Pdk3 – Protein-serine/threonine kinase in Rattus norvegicus

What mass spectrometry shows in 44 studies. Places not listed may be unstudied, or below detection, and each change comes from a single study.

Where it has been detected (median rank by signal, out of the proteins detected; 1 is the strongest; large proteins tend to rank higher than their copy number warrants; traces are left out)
- spinal cord; no. 100 of 6700 (2 studies, 87 to 110)
- bone marrow mesenchymal stromal cells; no. 160 of 7300 (1 study)
- Sertoli cells; no. 300 of 4400 (1 study)
- cerebellar white matter; no. 990 of 4900 (1 study)
- medial prefrontal cortex; no. 990 of 4500 (1 study)
- R28 cells; no. 980 of 4200 (1 study)
- kidney tubules; no. 1200 of 5900 (1 study)
- cerebellum molecular layer; no. 1100 of 5100 (1 study)
- spermatocytes; no. 1000 of 4300 (1 study)
- hippocampus; no. 1100 of 4800 (7 studies, 510 to 1600)
- INS-1E cells; no. 1700 of 10000 (1 study)
- INS-1 cells; no. 1200 of 5000 (1 study)
- nucleus accumbens; no. 1400 of 5900 (2 studies, 1200 to 1700)
- cardiomyocytes; no. 1400 of 5500 (1 study)
- spermatids; no. 1300 of 4200 (1 study)
- frontal cortex; no. 1500 of 5800 (2 studies, 1200 to 1800)
- glomerulus; no. 1700 of 6200 (1 study)
- RCS cells; no. 1300 of 3400 (1 study)
- spinal dorsal horn; no. 910 of 1700 (1 study)
- neocortex; no. 1300 of 3300 (1 study)
- cultured neuronal cells; no. 1800 of 6300 (1 study)
- atrial cardiomyocytes; no. 1600 of 4400 (1 study)
- ovary; no. 1300 of 2400 (1 study)
- kidney; no. 2100 of 6500 (2 studies, 2000 to 2200)
- medial amygdala; no. 1800 of 4500 (1 study)
- brain; no. 1600 of 3600 (4 studies, 1200 to 2100)
- heart primordium; no. 2400 of 7200 (1 study)
- primitive heart tube; no. 2500 of 7100 (1 study)
- NR8383 cells; no. 2400 of 6000 (1 study)
- neurointermediate lobe of pituitary; no. 2800 of 7400 (2 studies, 2100 to 3600)
- testis; no. 2200 of 4400 (2 studies, 2100 to 2300)
- heart; no. 2500 of 5500 (2 studies, 1800 to 3300)
- trigeminal ganglion; no. 2600 of 4800 (1 study)
- skeletal muscle; no. 2200 of 3400 (1 study)
- cortical neurons; no. 2600 of 4700 (1 study)
- right atrium; no. 3000 of 5700 (1 study)
- left atrium; no. 3000 of 5600 (1 study)
- astrocytes; no. 2500 of 3700 (1 study)
- PC12 cells; no. 2700 of 3900 (1 study)

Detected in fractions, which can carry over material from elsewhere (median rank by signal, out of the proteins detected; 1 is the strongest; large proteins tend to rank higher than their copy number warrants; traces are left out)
- INS-1E cells, membranes; no. 620 of 9300 (1 study)
- frontal cortex, synaptosomes; no. 750 of 6700 (1 study)
- INS-1E cells, nucleus; no. 2100 of 9300 (1 study)

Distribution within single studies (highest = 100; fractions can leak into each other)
- right atrium 100, left atrium 91, left ventricle 8, right ventricle 8
- kidney 100, testis 94, skeletal muscle 77, lung 36
- fractions of INS-1E cells: membranes 100, whole 30, nucleus 23

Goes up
- angiotumoroids of primary rat breast tumor cells co-cultured with adipose-derived microvascular fragments in low-attachment culture vs spheroids of rat adipose-derived microvascular fragments grown in low-attachment culture; angiotumoroid (tumor cells plus microvascular fragments) vs microvascular fragment spheroid: 1.8-fold (n=4)
- membrane-enriched fraction of rat L6 myoblast cell line differentiated into myotubes; 3 days of differentiation vs undifferentiated myoblasts: 1.4-fold (n=3)
- membrane-enriched fraction of rat L6 myoblast cell line differentiated into myotubes; 7-day myotubes vs undifferentiated myoblasts: 1.6-fold (n=3)

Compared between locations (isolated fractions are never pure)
- Rattus norvegicus INS-1E cells; membrane fraction vs total lysate: 2.7-fold higher (n=3)
- Rattus norvegicus; tubules vs glomeruli, after ex vivo perifusion: 2.1-fold higher (n=3)
- heart tissue of rats; left atrium vs left ventricle: 11-fold higher (n=3)
- Rattus norvegicus; lung vs kidney: 3-fold lower (n=4)
- heart tissue of rats; right atrium vs right ventricle: 11-fold higher (n=3)